Protein content of healthy human thoracic aorta (rows 1–283 of 6807)

Thoracic aortic wall tissue from people without Marfan syndrome was homogenized, digested with trypsin and measured by label-free data-independent LC-MS/MS. It served as the control material in a study of Marfan syndrome, a disorder caused by mutations in the fibrillin-1 gene that weakens the aortic wall and predisposes to aneurysm.

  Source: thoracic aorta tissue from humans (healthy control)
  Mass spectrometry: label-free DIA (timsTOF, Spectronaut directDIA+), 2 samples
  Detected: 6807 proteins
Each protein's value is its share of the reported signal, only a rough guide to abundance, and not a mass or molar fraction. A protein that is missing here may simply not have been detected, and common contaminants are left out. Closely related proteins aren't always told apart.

rank	gene_name	protein	amount (ppm)
1	ALB	Albumin	20000
2	ACTA2	Actin, aortic smooth muscle	14000
3	COL1A1	Collagen alpha-1(I) chain	14000
4	COL1A2	Collagen alpha-2(I) chain	13000
5	IGHG3	Immunoglobulin heavy constant gamma 3	11000
6	AOC3	Amine oxidase [copper-containing] 3	10000
7	OGN	Mimecan	9600
8	FLNA	Filamin-A	9400
9	H4C1	Histone H4	9300
10	DCN	Decorin	8300
11	ACTB	Actin, cytoplasmic 1	8100
12	ANXA2	Annexin A2	7900
13	H2AC20/H2AC18	Histone H2A type 2-C	7700
14	PRELP	Prolargin	7700
15	H3-3A	Histone H3.3	7500
16	H2BC17	Histone H2B type 1-O	7200
17	MYH11	Myosin-11	7200
18	COL6A3	Collagen alpha-3(VI) chain	7200
19	CNN1	Calponin-1	6900
20	VCAN	Versican core protein	6800
21	GAPDH	Glyceraldehyde-3-phosphate dehydrogenase	6400
22	BGN	Biglycan	6300
23	SERPINA1	Serpin family A member 1	6200
24	ADH1B	All-trans-retinol dehydrogenase [NAD(+)] ADH1B	6000
25	COL6A2	Collagen alpha-2(VI) chain	6000
26	LUM	Lumican	5900
27	IGHG1	Immunoglobulin heavy constant gamma 1	5400
28	HP	Haptoglobin	5400
29	FBN1	Fibrillin-1	5400
30	ANXA5	Annexin A5	5300
31	IGKC	Immunoglobulin kappa constant	5300
32	HBB	Hemoglobin subunit beta	5100
33	PPIA	Peptidyl-prolyl cis-trans isomerase A	5100
34	MYH9	Myosin-9	4900
35	TF	Serotransferrin	4700
36	COL6A1	Collagen alpha-1(VI) chain	4700
37	FN1	Fibronectin	4400
38	COL3A1	Collagen alpha-1(III) chain	4400
39	MYL9	Myosin regulatory light polypeptide 9	4300
40	MFAP4	Microfibril-associated glycoprotein 4	4200
41	PFN1	Profilin-1	4000
42	FHL1	Four and a half LIM domains protein 1	3900
43	COL4A2	Collagen alpha-2(IV) chain	3900
44	TAGLN	Transgelin	3900
45	APCS	Serum amyloid P-component	3800
46	SERPINA3	Alpha-1-antichymotrypsin	3700
47	LMNA	Prelamin-A/C	3600
48	SOD3	Extracellular superoxide dismutase [Cu-Zn]	3600
49	H1-4	Histone H1.4	3600
50	ACTN1	Alpha-actinin-1	3600
51	MYH10	Myosin-10	3500
52	APOA1	Apolipoprotein A-I	3500
53	IGLC2	Immunoglobulin lambda constant 2	3400
54	HSPG2	Basement membrane-specific heparan sulfate proteoglycan core protein	3400
55	TUBB4B	Tubulin beta-4B chain	3400
56	HBA1	Hemoglobin subunit alpha	3400
57	PKM	Pyruvate kinase PKM	3300
58	FMOD	Fibromodulin	3300
59	HSPB1	Heat shock protein beta-1	3300
60	KDELR2	ER lumen protein-retaining receptor 2	3300
61	ORM1	Alpha-1-acid glycoprotein 1	3200
62	ANXA6	Annexin A6	3200
63	ACTG1	Actin, cytoplasmic 2	3200
64	ANXA1	Annexin A1	3200
65	GSN	Gelsolin	3100
66	CSRP1	Cysteine and glycine-rich protein 1	3100
67	VIM	Vimentin	3100
68	COL18A1	Collagen alpha-1(XVIII) chain	3000
69	ACTBL2	Beta-actin-like protein 2	3000
70	VCL	Vinculin	3000
71	TPM4	Tropomyosin alpha-4 chain	3000
72	HSPA8	Heat shock cognate 71 kDa protein	3000
73	TPM1	Tropomyosin alpha-1 chain	2900
74	COL14A1	Collagen alpha-1(XIV) chain	2900
75	PLA2G2A	Phospholipase A2, membrane associated	2900
76	TGM2	Protein-glutamine gamma-glutamyltransferase 2	2800
77	TUBA1B	Tubulin alpha-1B chain	2800
78	EEF1A1	Elongation factor 1-alpha 1	2700
79	TPM2	Tropomyosin beta chain	2700
80	GNB2	Guanine nucleotide-binding protein G(I)/G(S)/G(T) subunit beta-2	2700
81	FGB	Fibrinogen beta chain	2500
82	COL4A5	Collagen alpha-5(IV) chain	2500
83	IGHG2	Immunoglobulin heavy constant gamma 2	2500
84	ATP5F1B	ATP synthase F(1) complex subunit beta, mitochondrial	2400
85	CAV1	Caveolin-1	2400
86	ITGB1	Integrin beta-1	2300
87	FGG	Fibrinogen gamma chain	2300
88	APOH	Beta-2-glycoprotein 1	2300
89	ENO1	Alpha-enolase	2300
90	FBLN5	Fibulin-5	2300
91	EHD2	EH domain-containing protein 2	2200
92	PRDX1	Peroxiredoxin-1	2200
93	DSTN	Destrin	2200
94	ALDH2	Aldehyde dehydrogenase, mitochondrial	2200
95	CAVIN1	Caveolae-associated protein 1	2200
96	GNAI1	Guanine nucleotide-binding protein G(i) subunit alpha-1	2200
97	ATP5F1A	ATP synthase F(1) complex subunit alpha, mitochondrial	2100
98	HPX	Hemopexin	2100
99	RPS27A	Ubiquitin-ribosomal protein eS31 fusion protein	2100
100	EFEMP1	EGF-containing fibulin-like extracellular matrix protein 1	2000
101	LDHA	L-lactate dehydrogenase A chain	2000
102	PLIN1	Perilipin-1	2000
103	CFL1	Cofilin-1	2000
104	MFGE8	Lactadherin	2000
105	LAMC1	Laminin subunit gamma-1	2000
106	ACTN4	Alpha-actinin-4	2000
107	RAP1B	Ras-related protein Rap-1b	1900
108	VTN	Vitronectin	1900
109	HSP90B1	Endoplasmin	1900
110	CALD1	Caldesmon	1800
111	HADHB	Trifunctional enzyme subunit beta, mitochondrial	1800
112	FABP4	Fatty acid-binding protein, adipocyte	1800
113	MYH14	Myosin-14	1800
114	C9	Complement component C9	1800
115	CD151	CD151 antigen	1700
116	LDHB	L-lactate dehydrogenase B chain	1700
117	PGK1	Phosphoglycerate kinase 1	1700
118	CD36	Platelet glycoprotein 4	1700
119	C3	Complement C3	1700
120	S100A4	Protein S100-A4	1700
121	AHNAK	Neuroblast differentiation-associated protein AHNAK	1700
122	CS	Citrate synthase, mitochondrial	1700
123	HAPLN1	Hyaluronan and proteoglycan link protein 1	1700
124	DPYSL3	Dihydropyrimidinase-related protein 3	1700
125	CLU	Clusterin	1700
126	IGHA1	Immunoglobulin heavy constant alpha 1	1700
127	GC	Vitamin D-binding protein	1600
128	CTSD	Cathepsin D	1600
129	LGALS1	Galectin-1	1600
130	PDIA3	Protein disulfide-isomerase	1600
131	CD59	CD59 glycoprotein	1600
132	PDLIM7	PDZ and LIM domain protein 7	1600
133	TINAGL1	Tubulointerstitial nephritis antigen-like	1600
134	ALDOA	Fructose-bisphosphate aldolase A	1600
135	PGM5	Phosphoglucomutase-like protein 5	1500
136	COL15A1	Collagen alpha-1(XV) chain	1500
137	IGHM	Immunoglobulin heavy constant mu	1500
138	FGA	Fibrinogen alpha chain	1500
139	LAMB2	Laminin subunit beta-2	1500
140	RAC1	Ras-related C3 botulinum toxin substrate 1	1500
141	PPIB	Peptidyl-prolyl cis-trans isomerase B	1500
142	ADH5	Alcohol dehydrogenase class-3	1500
143	DPT	Dermatopontin	1400
144	GPX3	Glutathione peroxidase 3	1400
145	TLN1	Talin-1	1400
146	FBLN1	Fibulin-1	1400
147	TPI1	Triosephosphate isomerase	1400
148	HSPA1A/HSPA1B	Heat shock 70 kDa protein 1A	1400
149	PEBP1	Phosphatidylethanolamine-binding protein 1	1300
150	FBN2	Fibrillin-2	1300
151	SLC25A3	Solute carrier family 25 member 3	1300
152	HSPA5	Endoplasmic reticulum chaperone BiP	1300
153	TUBB	Tubulin beta chain	1200
154	STOM	Stomatin	1200
155	COL4A1	Collagen alpha-1(IV) chain	1200
156	TGFBI	Transforming growth factor-beta-induced protein ig-h3	1200
157	RTN4	Reticulon-4	1200
158	EPHX1	Epoxide hydrolase 1	1200
159	MSN	Moesin	1200
160	SLC25A4	ADP/ATP translocase 1	1200
161	C1QC	Complement C1q subcomponent subunit C	1200
162	MCAM	Cell surface glycoprotein MUC18	1200
163	LMCD1	LIM and cysteine-rich domains protein 1	1200
164	WDR1	WD repeat-containing protein 1	1100
165	PLS3	Plastin-3	1100
166	TLN2	Talin-2	1100
167	YWHAZ	14-3-3 protein zeta/delta	1100
168	TMT1A	Thiol S-methyltransferase TMT1A	1100
169	LAMA5	Laminin subunit alpha-5	1100
170	TNS1	Tensin-1	1100
171	CRIP2	Cysteine-rich protein 2	1100
172	C4BPA	C4b-binding protein alpha chain	1100
173	GNAI2	Guanine nucleotide-binding protein G(i) subunit alpha-2	1100
174	F13A1	Coagulation factor XIII A chain	1100
175	GSTP1	Glutathione S-transferase P	1100
176	PRDX2	Peroxiredoxin-2	1100
177	MDH1	Malate dehydrogenase, cytoplasmic	1100
178	ARHGDIA	Rho GDP-dissociation inhibitor 1	1100
179	EMILIN1	EMILIN-1	1100
180	LYZ	Lysozyme C	1100
181	PRDX4	Peroxiredoxin-4	1100
182	RRAS2	Ras-related protein R-Ras2	1100
183	RDX	Radixin	1000
184	PCYOX1	Prenylcysteine oxidase 1	1000
185	CAP1	Adenylyl cyclase-associated protein 1	1000
186	LMOD1	Leiomodin-1	1000
187	NME2	Nucleoside diphosphate kinase B	1000
188	HSP90AA1	Heat shock protein HSP 90-alpha	1000
189	ESD	S-formylglutathione hydrolase	990
190	MYO1C	Unconventional myosin-Ic	970
191	TAGLN2	Transgelin-2	970
192	ACAT1	Acetyl-CoA acetyltransferase, mitochondrial	970
193	CRIP1	Cysteine-rich protein 1	960
194	A0A8Q3SIA1	Sushi domain-containing protein	960
195	HADHA	Trifunctional enzyme subunit alpha, mitochondrial	950
196	MYL6	Myosin light polypeptide 6	940
197	CNN3	Calponin-3	940
198	SOD1	Superoxide dismutase [Cu-Zn]	940
199	CES1	Liver carboxylesterase 1	940
200	MDH2	Malate dehydrogenase, mitochondrial	930
201	ACAN	Aggrecan core protein	920
202	CAPZB	F-actin-capping protein subunit beta	910
203	ABHD5	1-acylglycerol-3-phosphate O-acyltransferase ABHD5	910
204	RRAS	Ras-related protein R-Ras	900
205	MAOA	Amine oxidase [flavin-containing] A	900
206	B4E1Z4	Complement C2	900
207	VAT1	Synaptic vesicle membrane protein VAT-1 homolog	890
208	ADH1C	Alcohol dehydrogenase 1C	890
209	LIMS1	LIM and senescent cell antigen-like-containing domain protein 1	880
210	COL8A1	Collagen alpha-1(VIII) chain	880
211	NID2	Nidogen-2	880
212	KRT8	Keratin, type II cytoskeletal 8	880
213	ANXA4	Annexin A4	880
214	ELN	Elastin	870
215	ABI3BP	Target of Nesh-SH3	860
216	ITGA7	Integrin alpha-7	860
217	MYL12A	Myosin light chain 12A	860
218	ILK	Scaffold protein ILK	850
219	LGALS3BP	Galectin-3-binding protein	840
220	CYB5R3	NADH-cytochrome b5 reductase 3	830
221	RHOA	Transforming protein RhoA	830
222	H3-7	H3.7 histone (putative)	830
223	DEFA1	Neutrophil defensin 1	820
224	RAB5C	Ras-related protein Rab-5C	820
225	POSTN	Periostin	820
226	P4HB	Protein disulfide-isomerase	820
227	CPA3	Mast cell carboxypeptidase A	820
228	SPTBN1	Spectrin beta chain, non-erythrocytic 1	810
229	SHROOM3	Protein Shroom3	810
230	VDAC2	Non-selective voltage-gated ion channel VDAC2	810
231	HNRNPA2B1	Heterogeneous nuclear ribonucleoproteins A2/B1	800
232	DPYSL2	Dihydropyrimidinase-related protein 2	800
233	FLNC	Filamin-C	790
234	CD81	CD81 antigen	790
235	HSPD1	60 kDa heat shock protein, mitochondrial	790
236	RAB11B	Ras-related protein Rab-11B	780
237	MYLK	Myosin light chain kinase, smooth muscle	780
238	ADIRF	Adipogenesis regulatory factor	780
239	CANX	Calnexin	770
240	A2M	Alpha-2-macroglobulin	760
241	CDH13	Cadherin-13	760
242	COL21A1	Collagen alpha-1(XXI) chain	760
243	EEF2	Elongation factor 2	760
244	LPP	Lipoma-preferred partner	750
245	CA1	Carbonic anhydrase 1	740
246	SERPINC1	Antithrombin-III	730
247	TUBB3	Tubulin beta-3 chain	730
248	IGHV3-72	Immunoglobulin heavy variable 3-72	720
249	COL5A1	Collagen alpha-1(V) chain	720
250	TKT	Transketolase	720
251	NID1	Nidogen-1	710
252	FERMT2	Fermitin family homolog 2	710
253	CD9	CD9 antigen	710
254	CLTC	Clathrin heavy chain	700
255	TIMP3	Metalloproteinase inhibitor 3	690
256	BCAP31	B-cell receptor-associated protein 31	690
257	HSP90AB1	Heat shock protein HSP 90-beta	690
258	C1QB	Complement C1q subcomponent subunit B	690
259	RAB1A	Ras-related protein Rab-1A	680
260	ACO2	Aconitate hydratase, mitochondrial	680
261	APMAP	Adipocyte plasma membrane-associated protein	680
262	TNXB	Tenascin XB	670
263	HTRA1	Serine protease HTRA1	670
264	PALLD	Palladin	670
265	DES	Desmin	670
266	LTBP1	Latent-transforming growth factor beta-binding protein 1	670
267	AEBP1	Adipocyte enhancer-binding protein 1	670
268	CSRP2	Cysteine and glycine-rich protein 2	670
269	ITGA1	Integrin alpha-1	650
270	HSD17B12	Very-long-chain 3-oxoacyl-CoA reductase	650
271	HADH	Hydroxyacyl-coenzyme A dehydrogenase, mitochondrial	640
272	GPI	Glucose-6-phosphate isomerase	640
273	GDI2	Rab GDP dissociation inhibitor beta	640
274	SPTAN1	Spectrin alpha, non-erythrocytic 1	640
275	FLNB	Filamin-B	630
276	LTBP2	Latent-transforming growth factor beta-binding protein 2	630
277	MGST3	Glutathione S-transferase 3, mitochondrial	630
278	H2AZ1/H2AZ2	Histone H2A.Z	630
279	IGLL5	Immunoglobulin lambda-like polypeptide 5	630
280	CD47	Leukocyte surface antigen CD47	620
281	ANXA11	Annexin A11	620
282	GNB1	Guanine nucleotide-binding protein G(I)/G(S)/G(T) subunit beta-1	620
283	RAP1A	Ras-related protein Rap-1A	620

The top of the list combines smooth muscle contractile proteins (ACTA2, MYH11, CNN1, TAGLN, MYL9) with extracellular matrix: fibrillar and type VI collagens, the small proteoglycans decorin, lumican, biglycan, mimecan and prolargin, and the elastic-fibre components fibrillin-1 and MFAP4. Albumin, immunoglobulins, haptoglobin, transferrin and haemoglobin reflect blood and plasma retained in the vessel wall. ADH1B and AOC3 are also abundant in perivascular fat, so some signal may come from adventitial tissue.